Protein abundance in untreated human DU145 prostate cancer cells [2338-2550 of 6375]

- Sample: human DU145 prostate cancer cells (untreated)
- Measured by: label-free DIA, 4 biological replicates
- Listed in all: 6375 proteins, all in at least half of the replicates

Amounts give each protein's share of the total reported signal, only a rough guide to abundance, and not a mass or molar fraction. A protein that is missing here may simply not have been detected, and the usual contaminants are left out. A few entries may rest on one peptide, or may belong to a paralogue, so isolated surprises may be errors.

2338. SF3B4 | 49 ppm
2339. KIFC1 | 49 ppm
2340. RPS29 | 49 ppm
2341. ATP5F1E/ATP5F1EP2 | 49 ppm
2342. COL18A1 | 49 ppm
2343. TACC2 | 49 ppm
2344. SPTLC2 | 49 ppm
2345. ABCF3 | 48 ppm
2346. BOLA1 | 48 ppm
2347. FAM50A | 48 ppm
2348. PTDSS1 | 48 ppm
2349. IQGAP3 | 48 ppm
2350. BAIAP2L1 | 48 ppm
2351. PPID | 48 ppm
2352. UTP14A | 48 ppm
2353. AAK1 | 48 ppm
2354. VTI1B | 48 ppm
2355. NUP37 | 48 ppm
2356. ARFGAP2 | 48 ppm
2357. PPCS | 48 ppm
2358. POLR1D | 48 ppm
2359. ENY2 | 48 ppm
2360. ECE1 | 48 ppm
2361. ERGIC1 | 48 ppm
2362. CCDC134 | 48 ppm
2363. NOC3L | 48 ppm
2364. ELP3 | 48 ppm
2365. RTKN | 48 ppm
2366. ALDH4A1 | 48 ppm
2367. SMU1 | 48 ppm
2368. THYN1 | 48 ppm
2369. ZC3H15 | 48 ppm
2370. IK | 48 ppm
2371. SCAF8 | 48 ppm
2372. NRBP1 | 48 ppm
2373. TPMT | 48 ppm
2374. DNMT1 | 48 ppm
2375. NDUFB3 | 48 ppm
2376. ENO2 | 48 ppm
2377. ATP2B4 | 48 ppm
2378. ASPSCR1 | 48 ppm
2379. PACS1 | 48 ppm
2380. ENDOG | 48 ppm
2381. PTCD3 | 48 ppm
2382. ADGRE5 | 48 ppm
2383. TNFRSF10A | 47 ppm
2384. PMVK | 47 ppm
2385. MPRIP | 47 ppm
2386. QSOX1 | 47 ppm
2387. MRI1 | 47 ppm
2388. CEP43 | 47 ppm
2389. NUCB2 | 47 ppm
2390. HSP90AB4P | 47 ppm
2391. NMD3 | 47 ppm
2392. CRYZL1 | 47 ppm
2393. FADS2 | 47 ppm
2394. NUP62 | 47 ppm
2395. TRIM25 | 47 ppm
2396. DAP3 | 47 ppm
2397. ARHGAP5 | 47 ppm
2398. TBRG4 | 47 ppm
2399. COX19 | 47 ppm
2400. CLPTM1L | 47 ppm
2401. C9orf78 | 47 ppm
2402. POLR1A | 47 ppm
2403. MTOR | 47 ppm
2404. ARL3 | 47 ppm
2405. TTC9C | 47 ppm
2406. FTH1 | 47 ppm
2407. DNAJC3 | 47 ppm
2408. VPS45 | 47 ppm
2409. NQO2 | 47 ppm
2410. FKBP9 | 47 ppm
2411. VPS36 | 47 ppm
2412. ABI1 | 47 ppm
2413. EEA1 | 47 ppm
2414. MRPL41 | 47 ppm
2415. DDX50 | 47 ppm
2416. HSPA13 | 47 ppm
2417. CD151 | 47 ppm
2418. MRFAP1 | 47 ppm
2419. RAE1 | 47 ppm
2420. ARHGEF12 | 47 ppm
2421. L1RE1 | 46 ppm
2422. CDK11B | 46 ppm
2423. POP7 | 46 ppm
2424. LEO1 | 46 ppm
2425. RMDN1 | 46 ppm
2426. NUP54 | 46 ppm
2427. YARS2 | 46 ppm
2428. DLGAP4 | 46 ppm
2429. NEDD4 | 46 ppm
2430. PPP2R1B | 46 ppm
2431. CEBPZ | 46 ppm
2432. PPP6R1 | 46 ppm
2433. NTMT1 | 46 ppm
2434. RBBP9 | 46 ppm
2435. GBE1 | 46 ppm
2436. OXSR1 | 46 ppm
2437. AGPAT2 | 46 ppm
2438. SCARB1 | 46 ppm
2439. LIMCH1 | 46 ppm
2440. DDX39A | 46 ppm
2441. ARL2 | 46 ppm
2442. DYSF | 46 ppm
2443. RNF213 | 46 ppm
2444. MACF1 | 46 ppm
2445. PREP | 46 ppm
2446. CHMP7 | 46 ppm
2447. HAX1 | 46 ppm
2448. SGPL1 | 46 ppm
2449. LDLR | 46 ppm
2450. CTR9 | 46 ppm
2451. MPST | 46 ppm
2452. LUC7L | 46 ppm
2453. MRPS18B | 46 ppm
2454. RAD21 | 45 ppm
2455. NDUFB1 | 45 ppm
2456. TARS2 | 45 ppm
2457. PNMA2 | 45 ppm
2458. ATRAID | 45 ppm
2459. BACC1 | 45 ppm
2460. MAP1LC3B2/MAP1LC3B | 45 ppm
2461. COPS5 | 45 ppm
2462. MSTO1 | 45 ppm
2463. PPP1R14B | 45 ppm
2464. NAPA | 45 ppm
2465. NHERF1 | 45 ppm
2466. ADGB | 45 ppm
2467. CASP8 | 45 ppm
2468. MAP2K4 | 45 ppm
2469. TMED1 | 45 ppm
2470. TRMT2A | 45 ppm
2471. EPS8 | 45 ppm
2472. LARP4B | 45 ppm
2473. DDI2 | 45 ppm
2474. PDCD11 | 45 ppm
2475. PATL1 | 45 ppm
2476. ACOT9 | 45 ppm
2477. ITPR3 | 45 ppm
2478. ERI3 | 45 ppm
2479. TATDN1 | 45 ppm
2480. MICAL3 | 45 ppm
2481. RBM10 | 45 ppm
2482. DCBLD2 | 45 ppm
2483. CC2D1A | 45 ppm
2484. PDHX | 45 ppm
2485. AKAP13 | 45 ppm
2486. GET4 | 45 ppm
2487. WDR70 | 45 ppm
2488. KGD4 | 45 ppm
2489. TRADD | 45 ppm
2490. SNTB2 | 44 ppm
2491. TRIM16 | 44 ppm
2492. COX7C | 44 ppm
2493. ZNF326 | 44 ppm
2494. YES1 | 44 ppm
2495. GPX8 | 44 ppm
2496. SLK | 44 ppm
2497. S100A2 | 44 ppm
2498. CLPP | 44 ppm
2499. GNL2 | 44 ppm
2500. PALLD | 44 ppm
2501. GLUL | 44 ppm
2502. GYS1 | 44 ppm
2503. NDC80 | 44 ppm
2504. GNL3L | 44 ppm
2505. ACOT8 | 44 ppm
2506. LYPLA2 | 44 ppm
2507. HDGFL3 | 44 ppm
2508. RPL36A | 44 ppm
2509. ALG2 | 44 ppm
2510. VAMP8 | 44 ppm
2511. PIR | 44 ppm
2512. SLC39A14 | 44 ppm
2513. SDAD1 | 44 ppm
2514. NFIB | 44 ppm
2515. VKORC1L1 | 44 ppm
2516. PLRG1 | 44 ppm
2517. MCCC2 | 44 ppm
2518. SYMPK | 44 ppm
2519. ENO3 | 44 ppm
2520. RBM26 | 44 ppm
2521. TRAF2 | 44 ppm
2522. RNF20 | 44 ppm
2523. MMUT | 44 ppm
2524. TP53I3 | 44 ppm
2525. CNIH4 | 44 ppm
2526. MRPL58 | 44 ppm
2527. ICMT | 44 ppm
2528. NDRG1 | 44 ppm
2529. SYNPO | 44 ppm
2530. ARL2BP | 44 ppm
2531. ATP6V0D1 | 44 ppm
2532. ALDH3B1 | 44 ppm
2533. LRRC40 | 44 ppm
2534. ILKAP | 44 ppm
2535. PEA15 | 44 ppm
2536. RAD50 | 44 ppm
2537. KDM2A | 44 ppm
2538. OSGEP | 43 ppm
2539. PLAU | 43 ppm
2540. ROCK1 | 43 ppm
2541. UROD | 43 ppm
2542. ANKFY1 | 43 ppm
2543. SLC25A4 | 43 ppm
2544. PGM3 | 43 ppm
2545. PSEN1 | 43 ppm
2546. GEMIN4 | 43 ppm
2547. WDR3 | 43 ppm
2548. TRNT1 | 43 ppm
2549. NHLRC2 | 43 ppm
2550. ATP6V1D | 43 ppm